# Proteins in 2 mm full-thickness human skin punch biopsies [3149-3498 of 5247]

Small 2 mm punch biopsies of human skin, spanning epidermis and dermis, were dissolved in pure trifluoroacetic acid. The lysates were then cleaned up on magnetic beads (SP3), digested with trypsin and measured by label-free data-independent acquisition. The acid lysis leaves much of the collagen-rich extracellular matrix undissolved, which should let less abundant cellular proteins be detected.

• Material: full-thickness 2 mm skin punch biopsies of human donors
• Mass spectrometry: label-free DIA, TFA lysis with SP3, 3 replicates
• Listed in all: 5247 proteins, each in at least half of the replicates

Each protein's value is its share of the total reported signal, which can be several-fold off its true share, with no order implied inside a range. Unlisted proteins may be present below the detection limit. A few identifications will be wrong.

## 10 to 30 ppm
• AACS
• AAR2
• ABCA8
• ABCF2
• ACBD3
• ACOT7
• AGRN
• AIDA
• AKAP8
• AKT2
• ALDH1L2
• ANO6
• AP1S1
• AP3M1
• AQR
• ARAF
• ARB2A
• ARHGAP18
• ARHGEF10L
• ARHGEF2
• ARHGEF37
• ARHGEF7
• ARID1B
• ARIH1
• ARMC1
• ARMC10
• ASPA
• ATAD1
• ATP6V1C1
• ATXN10
• BABAM1
• BABAM2
• BAG1
• BCAP29
• BCL2L13
• BIN1
• BPGM
• C1QTNF7
• CADM3
• CAMK2G
• CARM1
• CCDC9
• CD1C
• CD276
• CD2BP2
• CD36
• CD58
• CDC42EP4
• CDH11
• CDH3
• CFDP1
• CFL2
• CHERP
• CHMP4C
• CHORDC1
• CHP1
• CIAO2B
• CKM
• CLCA2
• CLPX
• CLUH
• CNTN1
• COMMD1
• COMMD3
• COMMD4
• COMMD5
• CORO7
• CPN1
• CRNKL1
• CSNK1D
• CTSA
• CTTNBP2NL
• CYGB
• CYP7B1
• DARS2
• DDX50
• DDX60
• DEF6
• DHCR24
• DHODH
• DHX30
• DHX8
• DNAJB4
• DNAJC2
• DNASE2
• DPP9
• DPY30
• EBNA1BP2
• ECHDC1
• EGLN1
• EPB41L1
• EPN1
• ERI3
• EXOSC1
• EXOSC10
• EXOSC2
• EXOSC4
• FAM114A2
• FAM180B
• FCGBP
• FCGR2B/FCGR2C
• FDX1
• FGFR3
• FMR1
• FN3K
• FNBP1
• FOXK1
• FRZB
• FTO
• FTSJ3
• GALT
• GCHFR
• GIT1
• GLRX5
• GMPR
• GNPDA2
• GNS
• GOLPH3L
• GPHN
• GPLD1
• GRHL2
• GSK3A
• GTPBP4
• HAAO
• HACD2
• HAT1
• HEXIM1
• HINT3
• HMGCS1
• HMGN2
• HNRNPLL
• HOOK3
• HS1BP3
• HSPB6
• HSPB7
• HTRA1
• IDI1
• IGBP1
• IGHV2-26
• IGHV3-9/IGHV3-43D
• IKBKG
• IL37
• IRF3
• ITGB2
• ITIH5
• KANK3
• KEAP1
• KIF3B
• LAMB1
• LEO1
• LIG3
• LPCAT2
• LSM12
• LSM14B
• LY75
• MAN2B1
• MAP4K5
• MAP7
• MARK2
• MBLAC2
• MCCC1
• MCM2
• MCM3
• MCM7
• MCU
• MEMO1
• METAP2
• MFAP1
• MGLL
• MGMT
• MLH1
• MMGT1
• MMP14
• MOB2
• MOB4
• MOSPD2
• MPHOSPH6
• MPI
• MPP1
• MPZL1
• MRPL21
• MRPL4
• MRPS16
• MRPS28
• MRPS5
• MSI2
• MTX1
• MXRA7
• NAB2
• NCBP1
• NCDN
• NDUFB1
• NDUFB5
• NDUFB8
• NECAP2
• NELFB
• NFIA
• NFIB
• NFKB2
• NFS1
• NFYB
• NUBP1
• NUBP2
• NUDT16
• NUMB
• NUP205
• NUP35
• NUP43
• NUP85
• ODR4
• OMD
• OPA3
• OSBPL6
• OXR1
• P2RX7
• PAIP1
• PAPLN
• PAPOLA
• PCBP3
• PDK3
• PDS5A
• PES1
• PGK2
• PI4K2A
• PIGS
• PIK3R1
• PIP4K2B
• PIP4K2C
• PKP2
• PLCG1
• PLEKHA1
• PLEKHF1
• PLIN4
• PNPLA6
• POFUT1
• POLR1A
• POLR1C
• POLR2A
• POLR2C
• POLR2I
• PON2
• PPIC
• PPID
• PPP1R21
• PPP2R5E
• PPP6C
• PRKCI
• PRKD2
• PRODH
• PROS1
• PRUNE1
• PSMG3
• PTGDS
• PTGES
• PTGIS
• PTPRA
• PTRH2
• PTRHD1
• PUM3
• RAB12
• RAB38
• RABIF
• RBM10
• RBM15B
• RBM26
• RBM34
• RBP1
• RFC5
• RFTN1
• RHOT2
• RLIG1
• RNF31
• RPAP3
• RPF2
• RPS27A
• RPS6KB1
• RRM1
• RRM2B
• RRP12
• RTN1
• RUSF1
• SCARA5
• SCRN2
• SDCBP
• SDCBP2
• SDHC
• SEC24D
• SELENOH
• SGPL1
• SIN3A
• SIRPA
• SLC27A1
• SLIT3
• SMAD2
• SMARCD2
• SMS
• SNX17
• SPR
• SPRYD4
• SRGAP2
• SRP19
• STAB1
• STAMBP
• STAT2
• STK3
• STK38
• SYNGR1
• TATDN1
• TBC1D17
• TBCE
• TFAP2C
• TFRC
• THBS3
• THOC1
• TIMM50
• TIMP2
• TMCO1
• TMED4
• TMEM14C
• TMEM179B
• TMEM33
• TMX2
• TMX3
• TNS4
• TOMM34
• TRA2A
• TRADD
• TRAPPC2L
• TRAPPC4
• TRIM47
• TRIR
• TRNT1
• TTN
• TUBG1
• UBE2L6
• UBLCP1
• UBXN7
• UROD
• VAMP8
• VIT
• VPS37C
• VPS41
• VPS45
• WDR5
• WFS1
• WIPI2
• YLPM1
• ZBTB7B
• ZC3H14
• ZNF512